## Centrin, putative (PF3D7_0702900) in Plasmodium falciparum

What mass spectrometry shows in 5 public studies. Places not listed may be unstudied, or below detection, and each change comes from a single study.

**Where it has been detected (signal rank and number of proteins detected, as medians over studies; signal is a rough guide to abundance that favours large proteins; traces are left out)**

• stage V gametocytes  no. 1000 of 2300 (1 study)
• cultured cells (Plasmodium falciparum with Homo sapiens)  no. 1100 of 2600 (1 study)
• asexual blood stage (Plasmodium falciparum with Homo sapiens)  no. 1800 of 5900 (1 study)
• cultured cells  no. 1500 of 3800 (2 studies, 1000 to 2000)
• gametocytes  no. 1900 of 4300 (1 study)